== HTH OST-type domain-containing protein (CELE_D1081.7) in Caenorhabditis elegans ==

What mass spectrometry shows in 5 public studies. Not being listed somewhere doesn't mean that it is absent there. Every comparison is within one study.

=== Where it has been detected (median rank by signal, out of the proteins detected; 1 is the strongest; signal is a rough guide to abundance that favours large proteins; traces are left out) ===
young adult  no. 2400 of 5400 (1 study)
whole body  no. 2700 of 5100 (2 studies, 2400 to 3000)

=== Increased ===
1-day-old adult Caenorhabditis elegans wild-type worms | cisplatin (300 ug/ml, 6 h) vs untreated | 1.7× (n=4)
1-day-old adult Caenorhabditis elegans sek-1 mutant worms | cisplatin (300 ug/ml, 6 h) vs untreated, in sek-1 mutants | 1.4× (n=4)

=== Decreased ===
whole L1 larvae of Caenorhabditis elegans lin-52(n771) mutants | UV-B (60 mJ/cm2, 6 h) vs mock treatment | 1.7× (n=5)
soluble fraction of lysate from non-synchronized hsp-17 deletion Caenorhabditis elegans heated at 37 °C | added Hsp17 vs no added chaperone | 1.9× (n=4)